## Trappc2b (Trafficking protein particle complex subunit 2B), Rattus norvegicus

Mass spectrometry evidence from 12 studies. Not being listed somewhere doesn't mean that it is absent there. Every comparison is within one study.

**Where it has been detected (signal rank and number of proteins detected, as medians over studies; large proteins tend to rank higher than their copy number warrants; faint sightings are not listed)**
* INS-1E cells; rank 3300 of 10000 (1 study)
* spinal cord; rank 2400 of 4900 (3 studies, 1300 to 4100)
* prostate; rank 2200 of 3900 (1 study)
* brain; rank 2100 of 3300 (1 study)
* PC12 cells; rank 2500 of 3900 (1 study)
* medial amygdala; rank 2900 of 4500 (1 study)
* cultured neuronal cells; rank 4200 of 6300 (1 study)
* neurointermediate lobe of pituitary; rank 4700 of 7400 (2 studies, 4400 to 4900)

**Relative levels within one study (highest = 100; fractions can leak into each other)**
* fractions of INS-1E cells: cytoplasm 100, whole 83, nucleus 76, membranes 45

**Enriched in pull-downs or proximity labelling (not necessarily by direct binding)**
* AKAP2 immunoprecipitation vs control IgG, in anti-AKAP2 immunoprecipitations from primary rat cardiac fibroblasts: quantified only in AKAP2 IP (n=3)

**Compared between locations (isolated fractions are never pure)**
* membrane fraction vs total lysate, in Rattus norvegicus INS-1E cells: 2.1-fold lower (n=3)